# pckG (Phosphoenolpyruvate carboxykinase) in Streptomyces albus

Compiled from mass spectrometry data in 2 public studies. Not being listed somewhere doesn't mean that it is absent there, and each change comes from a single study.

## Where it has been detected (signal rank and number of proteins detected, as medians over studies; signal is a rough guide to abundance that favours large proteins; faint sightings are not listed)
  cultured cells [no. 640 of 1800 (2 studies, 18 to 1300)]

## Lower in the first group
  1 copy of CYP119 vs control strain without CYP119, in Streptomyces albus cultures grown in test tubes for 1 day: 4-fold (n=6)
  3 copies of CYP119 vs control strain without CYP119, in Streptomyces albus cultures grown in test tubes for 1 day: 7-fold (n=6)